**LOC100216593 Eukaryotic translation initiation factor 3 subunit B in Zea mays**

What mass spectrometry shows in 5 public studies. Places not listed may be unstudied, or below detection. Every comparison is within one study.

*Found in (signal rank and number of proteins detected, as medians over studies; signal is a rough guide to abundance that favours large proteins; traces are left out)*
- root: #500 of 1000 (3 studies, 250 to 590)
- root (Zea mays with Herbaspirillum seropedicae): #570 of 1000 (1 study)
- leaf: #840 of 1500 (1 study)

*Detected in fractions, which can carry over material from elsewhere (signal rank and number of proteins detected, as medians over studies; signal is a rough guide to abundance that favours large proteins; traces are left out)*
- root, soluble fraction: #180 of 1100 (1 study)

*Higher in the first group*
- PEG osmotic stress vs control in sensitive line, in leaves of popcorn maize seedlings of the osmotic-sensitive inbred line 1877-3: 1.8x (n=3)